Arabidopsis thaliana CBBY (CBBY-like protein)

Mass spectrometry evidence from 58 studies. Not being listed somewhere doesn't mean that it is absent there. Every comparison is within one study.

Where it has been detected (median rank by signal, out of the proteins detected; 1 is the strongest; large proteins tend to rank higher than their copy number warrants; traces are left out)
rosette [#280 of 2500 (5 studies, 160 to 480)]
shoot [#360 of 4100 (6 studies, 200 to 1500)]
seedling (Arabidopsis thaliana with Actinacidiphila cocklensis) [#290 of 2400 (1 study)]
seedling (Arabidopsis thaliana with Actinacidiphila bryophytorum) [#300 of 2400 (1 study)]
leaf [#320 of 2300 (16 studies, middle half 210 to 440)]
seedling [#540 of 4100 (18 studies, middle half 360 to 1100)]
leaf epidermis (Arabidopsis thaliana with Fusarium graminearum) [#530 of 3600 (1 study)]
leaf epidermis [#610 of 3700 (1 study)]
whole plant [#1100 of 4600 (5 studies, 370 to 1200)]
seed [#3800 of 7800 (1 study)]

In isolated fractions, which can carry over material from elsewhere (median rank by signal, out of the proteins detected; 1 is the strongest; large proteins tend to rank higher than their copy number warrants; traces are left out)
leaf, soluble fraction [#190 of 2000 (2 studies, 83 to 290)]
leaf, apoplastic fluid [#150 of 1300 (1 study)]
leaf apoplast, apoplastic fluid [#200 of 1400 (2 studies, 170 to 230)]
leaf apoplast, apoplastic fluid (Arabidopsis thaliana with Albugo laibachii) [#280 of 2000 (1 study)]
rosette, apoplast [#240 of 820 (1 study)]
leaf, chloroplasts [#350 of 1400 (1 study)]
leaf apoplast, apoplastic fluid (Arabidopsis thaliana with Albugo candida) [#440 of 2000 (1 study)]
cotyledon, soluble fraction [#480 of 1800 (1 study)]

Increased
8 h white light vs 0 h (etiolated), in whole seedlings of Arabidopsis thaliana Col-0 grown 3 days in the dark: 1.5-fold (n=3)
24 h white light vs 0 h (etiolated), in whole seedlings of Arabidopsis thaliana Col-0 grown 3 days in the dark: 4.2-fold (n=3)
48 h white light vs 0 h (etiolated), in whole seedlings of Arabidopsis thaliana Col-0 grown 3 days in the dark: 6.6-fold (n=3)
72 h white light vs 0 h (etiolated), in whole seedlings of Arabidopsis thaliana Col-0 grown 3 days in the dark: 7.4-fold (n=3)
96 h white light vs 0 h (etiolated), in whole seedlings of Arabidopsis thaliana Col-0 grown 3 days in the dark: 7.2-fold (n=3)
light-grown vs dark-grown, in Arabidopsis thaliana cell suspension cultures: quantified only in light (n=4)

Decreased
pNHP1 line vs wild type, in leaves of 28-day-old Arabidopsis thaliana plants: 1.9-fold (n=3)
pNHP2 line vs wild type, in leaves of 28-day-old Arabidopsis thaliana plants: 1.9-fold (n=3)
150 mM NaCl for 2 days vs untreated, in bes1-D, in seedlings of Arabidopsis thaliana bes1-D mutant: 2.2-fold (n=3)
lincomycin vs untreated, in Col-0, in 6-day-old Arabidopsis thaliana Col-0 seedlings: 19-fold (n=3)
lincomycin vs untreated, in gun1-102 mutant, in 6-day-old Arabidopsis thaliana gun1-102 mutant seedlings: 14-fold (n=3)
var1-1 mutant vs wild type, under cold stress at 12 °C, in whole Arabidopsis thaliana plants: 2.2-fold (n=3)
proUBQ10::sfGFP-MfnG (OMY-producing) vs wild type, in shoots of 14-day-old Arabidopsis thaliana seedlings grown on MS Gelzan plates: 1.7-fold (n=3)
nitrogen starvation vs control with nitrogen, in Arabidopsis thaliana Col-0 plants: 1.9-fold (n=4)
nitrogen starvation vs control with nitrogen, in atg5 knockout, in Arabidopsis thaliana plants: 2.4-fold (n=4)
nitrogen starvation vs control with nitrogen, in atg7 knockout, in Arabidopsis thaliana plants: 2.1-fold (n=4)
nitrogen starvation vs control with nitrogen, in atg8 nine-gene mutant, in Arabidopsis thaliana plants: 2-fold (n=4)